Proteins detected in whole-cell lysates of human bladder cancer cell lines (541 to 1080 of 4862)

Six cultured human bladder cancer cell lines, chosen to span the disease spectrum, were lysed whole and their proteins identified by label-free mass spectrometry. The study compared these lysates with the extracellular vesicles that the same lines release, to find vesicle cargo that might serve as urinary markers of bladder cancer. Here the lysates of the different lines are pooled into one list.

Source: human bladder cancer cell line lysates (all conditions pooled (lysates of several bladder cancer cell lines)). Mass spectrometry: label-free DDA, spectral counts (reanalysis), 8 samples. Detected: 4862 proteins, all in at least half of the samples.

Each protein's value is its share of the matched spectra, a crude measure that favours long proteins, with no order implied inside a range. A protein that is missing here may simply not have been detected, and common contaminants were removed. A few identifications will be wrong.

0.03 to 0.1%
  Aladin (AAAS)
  ATP-binding cassette sub-family E member 1 (ABCE1)
  3-ketoacyl-CoA thiolase, mitochondrial (ACAA2)
  Medium-chain specific acyl-CoA dehydrogenase, mitochondrial (ACADM)
  Acetyl-CoA acetyltransferase, cytosolic (ACAT2)
  Cytoplasmic aconitate hydratase (ACO1)
  Acyl-coenzyme A thioesterase 2, mitochondrial (ACOT2)
  Cytosolic acyl coenzyme A thioester hydrolase (ACOT7)
  Long-chain-fatty-acid--CoA ligase 4 (ACSL4)
  Alpha-centractin (ACTR1A)
  Actin-related protein 2 (ACTR2)
  Adenylosuccinate lyase (ADSL)
  Acylglycerol kinase, mitochondrial (AGK)
  Protein AHNAK2 (AHNAK2)
  Aldo-keto reductase family 1 member A1 (AKR1A1)
  Aldo-keto reductase family 1 member B1 (AKR1B1)
  CD166 antigen (ALCAM)
  Aldehyde dehydrogenase family 3 member A2 (ALDH3A2)
  THO complex subunit 4 (ALYREF)
  Acidic leucine-rich nuclear phosphoprotein 32 family member A (ANP32A)
  Annexin A11 (ANXA11)
  AP-1 complex subunit beta-1 (AP1B1)
  AP-2 complex subunit alpha-2 (AP2A2)
  AP-2 complex subunit mu (AP2M1)
  Apoptosis inhibitor 5 (API5)
  Rho GTPase-activating protein 1 (ARHGAP1)
  PRA1 family protein 3 (ARL6IP5)
  Actin-related protein 2/3 complex subunit 1B (ARPC1B)
  Asparagine synthetase [glutamine-hydrolyzing] (ASNS)
  Aspartyl/asparaginyl beta-hydroxylase (ASPH)
  V-type proton ATPase catalytic subunit A (ATP6V1A)
  Branched-chain-amino-acid aminotransferase, mitochondrial (BCAT2)
  Basigin (BSG)
  Complement component 1 Q subcomponent-binding protein, mitochondrial (C1QBP)
  Calcyclin-binding protein (CACYBP)
  Caldesmon (CALD1)
  Caprin-1 (CAPRIN1)
  F-actin-capping protein subunit alpha-2 (CAPZA2)
  Carbonyl reductase [NADPH] 1 (CBR1)
  Cell cycle and apoptosis regulator protein 2 (CCAR2)
  Cysteine and histidine-rich domain-containing protein 1 (CHORDC1)
  CAP-Gly domain-containing linker protein 1 (CLIP1)
  Mitochondrial disaggregase (CLPB)
  Putative lipid scramblase CLPTM1 (CLPTM1)
  ATP-dependent clpX-like chaperone, mitochondrial (CLPX)
  2',3'-cyclic-nucleotide 3'-phosphodiesterase (CNP)
  Coronin-1B (CORO1B)
  Coronin-1C (CORO1C)
  Oxygen-dependent coproporphyrinogen-III oxidase, mitochondrial (CPOX)
  Carnitine O-palmitoyltransferase 1, liver isoform (CPT1A)
  Casein kinase II subunit alpha (CSNK2A1)
  Catenin beta-1 (CTNNB1)
  Cullin-4B (CUL4B)
  Cytochrome c (CYCS)
  Cytoplasmic FMR1-interacting protein 1 (CYFIP1)
  CYFIP-related Rac1 interactor B (CYRIB)
  Small ribosomal subunit protein mS29 (DAP3)
  Spliceosome RNA helicase DDX39B (DDX39B)
  Probable ATP-dependent RNA helicase DDX46 (DDX46)
  2,4-dienoyl-CoA reductase [(3E)-enoyl-CoA-producing], mitochondrial (DECR1)
  ATP-dependent RNA helicase DHX30 (DHX30)
  Exosome complex exonuclease RRP44 (DIS3)
  DnaJ homolog subfamily B member 11 (DNAJB11)
  DnaJ homolog subfamily C member 13 (DNAJC13)
  DnaJ homolog subfamily C member 7 (DNAJC7)
  Dynamin-2 (DNM2)
  Dihydropyrimidinase-related protein 3 (DPYSL3)
  Cytoplasmic dynein 1 light intermediate chain 1 (DYNC1LI1)
  Delta(3,5)-Delta(2,4)-dienoyl-CoA isomerase, mitochondrial (ECH1)
  Enoyl-CoA hydratase, mitochondrial (ECHS1)
  Early endosome antigen 1 (EEA1)
  Eukaryotic translation initiation factor 2A (EIF2A)
  Eukaryotic translation initiation factor 3 subunit H (EIF3H)
  Eukaryotic translation initiation factor 3 subunit I (EIF3I)
  Eukaryotic translation initiation factor 3 subunit M (EIF3M)
  Eukaryotic translation initiation factor 4B (EIF4B)
  Eukaryotic translation initiation factor 4H (EIF4H)
  Zinc phosphodiesterase ELAC protein 2 (ELAC2)
  ELAV-like protein 1 (ELAVL1)
  Epoxide hydrolase 1 (EPHX1)
  Endoplasmic reticulum aminopeptidase 1 (ERAP1)
  Endoplasmic reticulum resident protein 44 (ERP44)
  S-formylglutathione hydrolase (ESD)
  RNA-binding protein EWS (EWSR1)
  Constitutive coactivator of PPAR-gamma-like protein 1 (FAM120A)
  Protein FAM98B (FAM98B)
  rRNA 2'-O-methyltransferase fibrillarin (FBL)
  Squalene synthase (FDFT1)
  Fermitin family homolog 2 (FERMT2)
  Four and a half LIM domains protein 2 (FHL2)
  Peptidyl-prolyl cis-trans isomerase FKBP3 (FKBP3)
  Protein flightless-1 homolog (FLII)
  Fascin (FSCN1)
  Far upstream element-binding protein 3 (FUBP3)
  RNA-binding protein FXR1 (FXR1)
  1,4-alpha-glucan-branching enzyme (GBE1)
  Glutamine--fructose-6-phosphate aminotransferase [isomerizing] 1 (GFPT1)
  Glutaredoxin-3 (GLRX3)
  Aspartate aminotransferase, cytoplasmic (GOT1)
  COP9 signalosome complex subunit 1 (GPS1)
  Glyoxylate reductase/hydroxypyruvate reductase (GRHPR)
  Glutathione reductase, mitochondrial (GSR)
  Glutathione S-transferase kappa 1 (GSTK1)
  Histone H2A type 1-B/E (H2AC4)
  Very-long-chain (3R)-3-hydroxyacyl-CoA dehydratase 3 (HACD3)
  Histone deacetylase 1 (HDAC1)
  Hepatoma-derived growth factor (HDGF)
  HEAT repeat-containing protein 1 (HEATR1)
  Signal peptide peptidase (HM13)
  Hydroxymethylglutaryl-CoA synthase, cytoplasmic (HMGCS1)
  Heme oxygenase 2 (HMOX2)
  Heterogeneous nuclear ribonucleoprotein A0 (HNRNPA0)
  Heterogeneous nuclear ribonucleoproteins C1/C2 (HNRNPC)
  Heterogeneous nuclear ribonucleoprotein U-like protein 1 (HNRNPUL1)
  Heterogeneous nuclear ribonucleoprotein U-like protein 2 (HNRNPUL2)
  Very-long-chain 3-oxoacyl-CoA reductase (HSD17B12)
  Hydroxysteroid dehydrogenase-like protein 2 (HSDL2)
  Isocitrate dehydrogenase [NADP] cytoplasmic (IDH1)
  Isocitrate dehydrogenase [NADP], mitochondrial (IDH2)
  Isocitrate dehydrogenase [NAD] subunit beta, mitochondrial (IDH3B)
  2-hydroxyacyl-CoA lyase 2 (ILVBL)
  Importin-4 (IPO4)
  Integrin alpha-2 (ITGA2)
  Integrin alpha-6 (ITGA6)
  Integrin alpha-V (ITGAV)
  KH domain-containing, RNA-binding, signal transduction-associated protein 1 (KHDRBS1)
  Kinesin light chain 1 (KLC1)
  Importin subunit alpha-3 (KPNA4)
  La-related protein 1 (LARP1)
  LIM domain and actin-binding protein 1 (LIMA1)
  Lamin-B2 (LMNB2)
  LIM domain only protein 7 (LMO7)
  Leucine-rich repeat-containing protein 47 (LRRC47)
  Lanosterol synthase (LSS)
  Leukotriene A-4 hydrolase (LTA4H)
  Alpha-mannosidase 2 (MAN2A1)
  Methionine adenosyltransferase 2 subunit beta (MAT2B)
  Malate dehydrogenase, cytoplasmic (MDH1)
  Malectin (MLEC)
  Small ribosomal subunit protein mS22 (MRPS22)
  Small ribosomal subunit protein uS9m (MRPS9)
  DNA mismatch repair protein Msh2 (MSH2)
  DNA mismatch repair protein Msh6 (MSH6)
  Metastasis-associated protein MTA2 (MTA2)
  Mitochondrial carrier homolog 2 (MTCH2)
  Exosome RNA helicase MTR4 (MTREX)
  Nascent polypeptide-associated complex subunit alpha, muscle-specific form (NACA)
  Nicotinamide phosphoribosyltransferase (NAMPT)
  Nucleosome assembly protein 1-like 1 (NAP1L1)
  Alpha-soluble NSF attachment protein (NAPA)
  Nuclear autoantigenic sperm protein (NASP)
  Nuclear cap-binding protein subunit 1 (NCBP1)
  Neutral cholesterol ester hydrolase 1 (NCEH1)
  Nicastrin (NCSTN)
  NADH dehydrogenase [ubiquinone] 1 alpha subcomplex subunit 9, mitochondrial (NDUFA9)
  NADH dehydrogenase [ubiquinone] iron-sulfur protein 3, mitochondrial (NDUFS3)
  Neurolysin, mitochondrial (NLN)
  Nucleoside diphosphate kinase B (NME2)
  Non-POU domain-containing octamer-binding protein (NONO)
  28S rRNA (cytosine(4447)-C(5))-methyltransferase (NOP2)
  Nucleolar protein 56 (NOP56)
  Nuclear protein localization protein 4 homolog (NPLOC4)
  Sterol-4-alpha-carboxylate 3-dehydrogenase, decarboxylating (NSDHL)
  NSFL1 cofactor p47 (NSFL1C)
  Nuclear pore complex protein Nup133 (NUP133)
  Nuclear pore complex protein Nup153 (NUP153)
  Nuclear pore membrane glycoprotein 210 (NUP210)
  Nuclear pore complex protein Nup214 (NUP214)
  Obg-like ATPase 1 (OLA1)
  Succinyl-CoA:3-ketoacid coenzyme A transferase 1, mitochondrial (OXCT1)
  Prolyl 4-hydroxylase subunit alpha-1 (P4HA1)
  Platelet-activating factor acetylhydrolase IB subunit beta (PAFAH1B1)
  Parkinson disease protein 7 (PARK7)
  Pyruvate carboxylase, mitochondrial (PC)
  Poly(rC)-binding protein 2 (PCBP2)
  Phosphoenolpyruvate carboxykinase [GTP], mitochondrial (PCK2)
  PDZ and LIM domain protein 1 (PDLIM1)
  Sister chromatid cohesion protein PDS5 homolog A (PDS5A)
  Phosphatidylethanolamine-binding protein 1 (PEBP1)
  Phosphoglucomutase-1 (PGM1)
  Membrane-associated progesterone receptor component 2 (PGRMC2)
  Phosphatidylinositol transfer protein beta isoform (PITPNB)
  Procollagen-lysine,2-oxoglutarate 5-dioxygenase 1 (PLOD1)
  Plexin-B2 (PLXNB2)
  Mitochondrial-processing peptidase subunit alpha (PMPCA)
  Mitochondrial-processing peptidase subunit beta (PMPCB)
  Purine nucleoside phosphorylase (PNP)
  Patatin-like phospholipase domain-containing protein 6 (PNPLA6)
  Polyribonucleotide nucleotidyltransferase 1, mitochondrial (PNPT1)
  DNA polymerase delta catalytic subunit (POLD1)
  DNA-directed RNA polymerase II subunit RPB2 (POLR2B)
  Inorganic pyrophosphatase 2, mitochondrial (PPA2)
  Protein phosphatase 1G (PPM1G)
  Protein phosphatase methylesterase 1 (PPME1)
  Protein phosphatase 1 regulatory subunit 12A (PPP1R12A)
  Serine/threonine-protein phosphatase 2A catalytic subunit beta isoform (PPP2CB)
  Serine/threonine-protein phosphatase 5 (PPP5C)
  Peroxiredoxin-5, mitochondrial (PRDX5)
  Protein arginine N-methyltransferase 5 (PRMT5)
  Pre-mRNA-processing factor 19 (PRPF19)
  Pre-mRNA-processing factor 6 (PRPF6)
  Protein PRRC2C (PRRC2C)
  Phosphoserine aminotransferase (PSAT1)
  Proteasome subunit alpha type-2 (PSMA2)
  Proteasome subunit beta type-1 (PSMB1)
  26S proteasome regulatory subunit 6B (PSMC4)
  26S proteasome non-ATPase regulatory subunit 6 (PSMD6)
  26S proteasome non-ATPase regulatory subunit 7 (PSMD7)
  Proteasome activator complex subunit 1 (PSME1)
  Proteasome activator complex subunit 3 (PSME3)
  Small ribosomal subunit protein mS39 (PTCD3)
  Prostaglandin E synthase 3 (PTGES3)
  Ras-related C3 botulinum toxin substrate 1 (RAC1)
  DNA repair protein RAD50 (RAD50)
  Histone-binding protein RBBP7 (RBBP7)
  RNA-binding protein 39 (RBM39)
  RNA-binding protein 8A (RBM8A)
  RNA-binding motif protein, X chromosome (RBMX)
  Regulator of chromosome condensation (RCC1)
  Ribonuclease inhibitor (RNH1)
  Large ribosomal subunit protein uL1 (RPL10A)
  Large ribosomal subunit protein uL13 (RPL13A)
  Large ribosomal subunit protein eL14 (RPL14)
  Large ribosomal subunit protein eL18 (RPL18)
  Large ribosomal subunit protein eL19 (RPL19)
  Large ribosomal subunit protein uL14 (RPL23)
  Large ribosomal subunit protein uL15 (RPL27A)
  Large ribosomal subunit protein eL28 (RPL28)
  Large ribosomal subunit protein eL32 (RPL32)
  Large ribosomal subunit protein eL33 (RPL35A)
  Large ribosomal subunit protein eL36 (RPL36)
  Large ribosomal subunit protein eL38 (RPL38)
  Large ribosomal subunit protein uL6 (RPL9)
  Small ribosomal subunit protein eS10 (RPS10)
  Small ribosomal subunit protein uS15 (RPS13)
  Small ribosomal subunit protein uS11 (RPS14)
  Small ribosomal subunit protein eS17 (RPS17)
  Small ribosomal subunit protein eS21 (RPS21)
  Small ribosomal subunit protein eS25 (RPS25)
  Small ribosomal subunit protein uS7 (RPS5)
  Small ribosomal subunit protein eS6 (RPS6)
  Ribosomal L1 domain-containing protein 1 (RSL1D1)
  Phosphatidylinositol-3-phosphatase SAC1 (SACM1L)
  SUMO-activating enzyme subunit 1 (SAE1)
  Sec1 family domain-containing protein 1 (SCFD1)
  Protein scribble homolog (SCRIB)
  Succinate dehydrogenase [ubiquinone] iron-sulfur subunit, mitochondrial (SDHB)
  Vesicle-trafficking protein SEC22b (SEC22B)
  Protein transport protein Sec23A (SEC23A)
  Protein transport protein Sec24C (SEC24C)
  Protein transport protein Sec31A (SEC31A)
  Protein transport protein Sec61 subunit alpha isoform 1 (SEC61A1)
  Septin-11 (SEPTIN11)
  Septin-7 (SEPTIN7)
  Serpin B6 (SERPINB6)
  Serpin H1 (SERPINH1)
  Protein SET (SET)
  Splicing factor 3A subunit 1 (SF3A1)
  Sphingosine-1-phosphate lyase 1 (SGPL1)
  Mitochondrial 2-oxoglutarate/malate carrier protein (SLC25A11)
  ADP/ATP translocase 3 (SLC25A6)
  Spermine synthase (SMS)
  U1 small nuclear ribonucleoprotein 70 kDa (SNRNP70)
  Small nuclear ribonucleoprotein Sm D3 (SNRPD3)
  Serine palmitoyltransferase 1 (SPTLC1)
  Serine palmitoyltransferase 2 (SPTLC2)
  Sequestosome-1 (SQSTM1)
  Signal recognition particle subunit SRP54 (SRP54)
  Signal recognition particle subunit SRP68 (SRP68)
  Signal recognition particle subunit SRP72 (SRP72)
  Signal recognition particle receptor subunit alpha (SRPRA)
  Signal recognition particle receptor subunit beta (SRPRB)
  Stathmin (STMN1)
  Stomatin-like protein 2, mitochondrial (STOML2)
  Serine-threonine kinase receptor-associated protein (STRAP)
  Dolichyl-diphosphooligosaccharide--protein glycosyltransferase subunit STT3B (STT3B)
  Protein SGT1 homolog (SUGT1)
  Transcription elongation factor A protein 1 (TCEA1)
  Transcription elongation regulator 1 (TCERG1)
  Treacle protein (TCOF1)
  Testin (TES)
  Mitochondrial import inner membrane translocase subunit TIM44 (TIMM44)
  Transmembrane 9 superfamily member 2 (TM9SF2)
  Transmembrane emp24 domain-containing protein 7 (TMED7)
  Transmembrane protein 43 (TMEM43)
  Mitochondrial import receptor subunit TOM40 homolog (TOMM40)
  DNA topoisomerase 1 (TOP1)
  Torsin-1A-interacting protein 1 (TOR1AIP1)
  Tropomyosin alpha-1 chain (TPM1)
  Tropomyosin alpha-4 chain (TPM4)
  E3 ubiquitin-protein ligase TRIP12 (TRIP12)
  Elongation factor Ts, mitochondrial (TSFM)
  Tubulin beta-3 chain (TUBB3)
  Tubulin beta-4B chain (TUBB4B)
  Tubulin beta-6 chain (TUBB6)
  Tubulin gamma-1 chain (TUBG1)
  Twinfilin-2 (TWF2)
  UDP-N-acetylhexosamine pyrophosphorylase (UAP1)
  SUMO-activating enzyme subunit 2 (UBA2)
  Ubiquitin-like modifier-activating enzyme 6 (UBA6)
  Ubiquitin-associated protein 2-like (UBAP2L)
  UDP-glucose 6-dehydrogenase (UGDH)
  Ubiquitin carboxyl-terminal hydrolase 7 (USP7)
  Small subunit processome component 20 homolog (UTP20)
  Utrophin (UTRN)
  Vesicle-associated membrane protein-associated protein A (VAPA)
  Vesicle-associated membrane protein-associated protein B/C (VAPB)
  Vasodilator-stimulated phosphoprotein (VASP)
  Synaptic vesicle membrane protein VAT-1 homolog (VAT1)
  14-3-3 protein beta/alpha (YWHAB)
  14-3-3 protein eta (YWHAH)
  14-3-3 protein theta (YWHAQ)
  Zinc finger CCCH-type antiviral protein 1 (ZC3HAV1)
  Zyxin (ZYX)

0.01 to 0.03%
  ATP-binding cassette sub-family C member 4 (ABCC4)
  ATP-binding cassette sub-family F member 1 (ABCF1)
  3-ketoacyl-CoA thiolase, peroxisomal (ACAA1)
  Peroxisomal acyl-coenzyme A oxidase 1 (ACOX1)
  Actin-like protein 6A (ACTL6A)
  Disintegrin and metalloproteinase domain-containing protein 10 (ADAM10)
  S-adenosylhomocysteine hydrolase-like protein 1 (AHCYL1)
  Aminoacyl tRNA synthase complex-interacting multifunctional protein 1 (AIMP1)
  Anillin (ANLN)
  Annexin A3 (ANXA3)
  AP-1 complex subunit mu-1 (AP1M1)
  AP-3 complex subunit beta-1 (AP3B1)
  AP-3 complex subunit delta-1 (AP3D1)
  ADP-ribosylation factor 4 (ARF4)
  ADP-ribosylation factor-like protein 8B (ARL8B)
  Actin-related protein 2/3 complex subunit 4 (ARPC4)
  Activating signal cointegrator 1 complex subunit 3 (ASCC3)
  Endoplasmic reticulum transmembrane helix translocase (ATP13A1)
  Sodium/potassium-transporting ATPase subunit beta-3 (ATP1B3)
  ATP synthase peripheral stalk subunit d, mitochondrial (ATP5PD)
  Ataxin-2-like protein (ATXN2L)
  Brain acid soluble protein 1 (BASP1)
  Transcription factor BTF3 (BTF3)
  Macrophage-capping protein (CAPG)
  Calpastatin (CAST)
  Caveolin-1 (CAV1)
  Chromobox protein homolog 3 (CBX3)
  Hsp90 co-chaperone Cdc37 (CDC37)
  Cell division cycle 5-like protein (CDC5L)
  Protein CDV3 homolog (CDV3)
  MICOS complex subunit MIC19 (CHCHD3)
  Calponin-2 (CNN2)
  Coatomer subunit gamma-2 (COPG2)
  COP9 signalosome complex subunit 2 (COPS2)
  Coactosin-like protein (COTL1)
  Cullin-1 (CUL1)
  Cullin-2 (CUL2)
  Drebrin (DBN1)
  ATP-dependent RNA helicase DDX18 (DDX18)
  ATP-dependent RNA helicase DDX19A (DDX19A)
  Probable ATP-dependent RNA helicase DDX23 (DDX23)
  Probable ATP-dependent RNA helicase DDX27 (DDX27)
  ATP-dependent RNA helicase DDX42 (DDX42)
  Probable ATP-dependent RNA helicase DDX47 (DDX47)
  Dedicator of cytokinesis protein 7 (DOCK7)
  Thymidylate kinase (DTYMK)
  Dynein light chain 1, cytoplasmic (DYNLL1)
  Endothelin-converting enzyme 1 (ECE1)
  Enoyl-CoA delta isomerase 2 (ECI2)
  Enhancer of mRNA-decapping protein 4 (EDC4)
  Eukaryotic translation initiation factor 3 subunit F (EIF3F)
  Eukaryotic translation initiation factor 3 subunit G (EIF3G)
  Eukaryotic translation initiation factor 3 subunit J (EIF3J)
  Eukaryotic translation initiation factor 4E (EIF4E)
  Eukaryotic translation initiation factor 5 (EIF5)
  Eukaryotic translation initiation factor 6 (EIF6)
  Elongator complex protein 1 (ELP1)
  Extended synaptotagmin-2 (ESYT2)
  Electron transfer flavoprotein subunit alpha, mitochondrial (ETFA)
  Farnesyl pyrophosphate synthase (FDPS)
  NADPH:adrenodoxin oxidoreductase, mitochondrial (FDXR)
  Peptidyl-prolyl cis-trans isomerase FKBP10 (FKBP10)
  Glutamine amidotransferase-like class 1 domain-containing protein 3, mitochondrial (GATD3)
  ATPase GET3 (GET3)
  Lactoylglutathione lyase (GLO1)
  Glyoxalase domain-containing protein 4 (GLOD4)
  Guanine nucleotide-binding protein subunit alpha-11 (GNA11)
  Guanine nucleotide-binding protein G(i) subunit alpha-3 (GNAI3)
  Guanine nucleotide-binding protein G(I)/G(S)/G(T) subunit beta-2 (GNB2)
  Glucosamine-6-phosphate deaminase 1 (GNPDA1)
  GrpE protein homolog 1, mitochondrial (GRPEL1)
  Glutathione synthetase (GSS)
  Glutathione S-transferase omega-1 (GSTO1)
  Histone H1.5 (H1-5)
  Hydroxyacyl-coenzyme A dehydrogenase, mitochondrial (HADH)
  Holocytochrome c-type synthase (HCCS)
  Host cell factor 1 (HCFC1)
  Haloacid dehalogenase-like hydrolase domain-containing 5 (HDHD5)
  Beta-hexosaminidase subunit beta (HEXB)
  3-hydroxyisobutyryl-CoA hydrolase, mitochondrial (HIBCH)
  Hexokinase-2 (HK2)
  HLA class I histocompatibility antigen, A alpha chain (HLA-A)
  High mobility group protein B2 (HMGB2)
  Heterogeneous nuclear ribonucleoprotein A/B (HNRNPAB)
  Heterochromatin protein 1-binding protein 3 (HP1BP3)
  Hypoxanthine-guanine phosphoribosyltransferase (HPRT1)
  Heat shock 70 kDa protein 4L (HSPA4L)
  Inverted formin-2 (INF2)
  Junction plakoglobin (JUP)
  Chromosome-associated kinesin KIF4A (KIF4A)
  Importin subunit alpha-7 (KPNA6)
  Keratin, type I cytoskeletal 19 (KRT19)
  Lysosome-associated membrane glycoprotein 1 (LAMP1)
  LIM and SH3 domain protein 1 (LASP1)
  Galectin-1 (LGALS1)
  DNA ligase 1 (LIG1)
  Leucine-rich repeat flightless-interacting protein 1 (LRRFIP1)
  Putative RNA-binding protein Luc7-like 2 (LUC7L2)
  Acyl-protein thioesterase 1 (LYPLA1)
  Mitogen-activated protein kinase 1 (MAPK1)
  Microtubule-associated protein RP/EB family member 1 (MAPRE1)
  Myristoylated alanine-rich C-kinase substrate (MARCKS)
  MMS19 nucleotide excision repair protein homolog (MMS19)
  Double-strand break repair protein MRE11 (MRE11)
  Large ribosomal subunit protein mL37 (MRPL37)
  Large ribosomal subunit protein mL38 (MRPL38)
  Large ribosomal subunit protein mL45 (MRPL45)
  Small ribosomal subunit protein bS1m (MRPS28)
  Small ribosomal subunit protein uS7m (MRPS7)
  Myeloid-derived growth factor (MYDGF)
  MYG1 exonuclease (MYG1)
  N-alpha-acetyltransferase 10 (NAA10)
  RNA cytidine acetyltransferase (NAT10)
  Condensin complex subunit 3 (NCAPG)
  NADH dehydrogenase [ubiquinone] 1 beta subcomplex subunit 9 (NDUFB9)
  NADH dehydrogenase [ubiquinone] iron-sulfur protein 2, mitochondrial (NDUFS2)
  NADH dehydrogenase [ubiquinone] flavoprotein 1, mitochondrial (NDUFV1)
  Na(+)/H(+) exchange regulatory cofactor NHE-RF1 (NHERF1)
  Protein NipSnap homolog 1 (NIPSNAP1)
  Nucleolar complex protein 2 homolog (NOC2L)
  Nardilysin (NRDC)
  NudC domain-containing protein 1 (NUDCD1)
  Nuclear pore complex protein Nup85 (NUP85)
  Nuclear pore complex protein Nup98-Nup96 (NUP98)
  Nuclear RNA export factor 1 (NXF1)
  Ubiquitin thioesterase OTUB1 (OTUB1)
  Serine/threonine-protein kinase OSR1 (OXSR1)
  Polyadenylate-binding protein 4 (PABPC4)
  Prenylcysteine oxidase 1 (PCYOX1)
  Proline-, glutamic acid- and leucine-rich protein 1 (PELP1)
  Xaa-Pro dipeptidase (PEPD)
  Pescadillo homolog (PES1)
  Serine/threonine-protein phosphatase PGAM5, mitochondrial (PGAM5)
  GPI-anchor transamidase component PIGT (PIGT)
  Phospholipase A-2-activating protein (PLAA)
  Multifunctional procollagen lysine hydroxylase and glycosyltransferase LH3 (PLOD3)
  GDP-fucose protein O-fucosyltransferase 1 (POFUT1)
  Protein O-glucosyltransferase 3 (POGLUT3)
  Prolyl endopeptidase (PREP)
  5'-AMP-activated protein kinase catalytic subunit alpha-1 (PRKAA1)
  cAMP-dependent protein kinase type I-alpha regulatory subunit (PRKAR1A)
  U4/U6 small nuclear ribonucleoprotein Prp4 (PRPF4)
  Protein PRRC2A (PRRC2A)
  Proteasome subunit beta type-5 (PSMB5)
  26S proteasome non-ATPase regulatory subunit 13 (PSMD13)
  26S proteasome non-ATPase regulatory subunit 4 (PSMD4)
  Prostaglandin E synthase 2 (PTGES2)
  Pyrroline-5-carboxylate reductase 1, mitochondrial (PYCR1)
  Pyrroline-5-carboxylate reductase 2 (PYCR2)
  Sulfhydryl oxidase 2 (QSOX2)
  Ras-related protein Rab-32 (RAB32)
  Ras-related protein Rab-6A (RAB6A)
  Ras-related protein Rab-8A (RAB8A)
  UV excision repair protein RAD23 homolog B (RAD23B)
  mRNA export factor RAE1 (RAE1)
  Ran-specific GTPase-activating protein (RANBP1)
  RNA-binding protein 14 (RBM14)
  RNA-binding protein 25 (RBM25)
  Protein RCC2 (RCC2)
  Retinol dehydrogenase 11 (RDH11)
  Receptor expression-enhancing protein 5 (REEP5)
  Replication factor C subunit 5 (RFC5)
  Regulator of microtubule dynamics protein 1 (RMDN1)
  E3 ubiquitin-protein ligase RNF213 (RNF213)
  Aminopeptidase B (RNPEP)
  Large ribosomal subunit protein eL21 (RPL21)
  Large ribosomal subunit protein eL22 (RPL22)
  Large ribosomal subunit protein uL24 (RPL26)
  Large ribosomal subunit protein eL31 (RPL31)
  Large ribosomal subunit protein eL43 (RPL37A)
  Large ribosomal subunit protein uL2 (RPL8)
  Small ribosomal subunit protein uS10 (RPS20)
  Small ribosomal subunit protein uS12 (RPS23)
  Small ribosomal subunit protein eS28 (RPS28)
  Sorting and assembly machinery component 50 homolog (SAMM50)
  Small COPII coat GTPase SAR1A (SAR1A)
  SEC23-interacting protein (SEC23IP)
  Splicing factor 3A subunit 3 (SF3A3)
  Neutral amino acid transporter B(0) (SLC1A5)
  Tricarboxylate transport protein, mitochondrial (SLC25A1)
  Mitochondrial dicarboxylate carrier (SLC25A10)
  Solute carrier family 2, facilitated glucose transporter member 1 (SLC2A1)
  SRA stem-loop-interacting RNA-binding protein, mitochondrial (SLIRP)
  SWI/SNF complex subunit SMARCC1 (SMARCC1)
  Structural maintenance of chromosomes protein 1A (SMC1A)
  WD40 repeat-containing protein SMU1 (SMU1)
  Sorting nexin-2 (SNX2)
  Signal peptidase complex subunit 2 (SPCS2)
  Spermidine synthase (SRM)
  Serine/arginine-rich splicing factor 3 (SRSF3)
  Translocon-associated protein subunit alpha (SSR1)
  Translocon-associated protein subunit delta (SSR4)
  Signal transducer and activator of transcription 3 (STAT3)
  Double-stranded RNA-binding protein Staufen homolog 1 (STAU1)
  Syntaxin-binding protein 3 (STXBP3)
  Activated RNA polymerase II transcriptional coactivator p15 (SUB1)
  FACT complex subunit SPT16 (SUPT16H)
  Surfeit locus protein 4 (SURF4)
  Symplekin (SYMPK)
  Tubulin-specific chaperone A (TBCA)
  Tubulin-specific chaperone D (TBCD)
  FAST kinase domain-containing protein 4 (TBRG4)
  Very-long-chain enoyl-CoA reductase (TECR)
  Thimet oligopeptidase (THOP1)
  Mitochondrial import inner membrane translocase subunit TIM50 (TIMM50)
  Transmembrane emp24 domain-containing protein 10 (TMED10)
  Transmembrane protein 214 (TMEM214)
  Thioredoxin-related transmembrane protein 1 (TMX1)
  Mitochondrial import receptor subunit TOM34 (TOMM34)
  Tumor protein D54 (TPD52L2)
  Targeting protein for Xklp2 (TPX2)
  Splicing factor U2AF 65 kDa subunit (U2AF2)
  E3 ubiquitin-protein ligase UHRF1 (UHRF1)
  Uridine 5'-monophosphate synthase (UMPS)
  Protein unc-45 homolog A (UNC45A)
  Cytochrome b-c1 complex subunit 9 (UQCR10)
  Cytochrome b-c1 complex subunit 7 (UQCRB)
  Cytochrome b-c1 complex subunit Rieske, mitochondrial (UQCRFS1)
  General vesicular transport factor p115 (USO1)
  Intermembrane lipid transfer protein VPS13C (VPS13C)
  Vacuolar protein sorting-associated protein 26A (VPS26A)
  von Willebrand factor A domain-containing protein 8 (VWA8)
  Tryptophan--tRNA ligase, cytoplasmic (WARS1)
  WD repeat and HMG-box DNA-binding protein 1 (WDHD1)
  Exportin-7 (XPO7)
  Tyrosine--tRNA ligase, mitochondrial (YARS2)